## Flavobacterium johnsoniae Fjoh_0202, Cobyrinic acid a,c-diamide synthase

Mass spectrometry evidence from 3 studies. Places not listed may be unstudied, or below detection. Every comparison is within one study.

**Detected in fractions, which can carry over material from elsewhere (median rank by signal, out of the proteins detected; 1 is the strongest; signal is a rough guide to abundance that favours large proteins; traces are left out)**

cultured cells, membranes [no. 290 of 1600 (1 study)]
cultured cells, outer membrane [no. 430 of 1800 (1 study)]
cultured cells, soluble fraction [no. 640 of 2400 (1 study)]